**5-oxo-ETE**

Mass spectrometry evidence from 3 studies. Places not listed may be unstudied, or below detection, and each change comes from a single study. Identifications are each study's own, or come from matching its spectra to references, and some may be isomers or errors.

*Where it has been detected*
  colon mucosa (Homo sapiens); 1 study
  blood serum (Mus musculus); 1 study
  spleen (Mus musculus); 1 study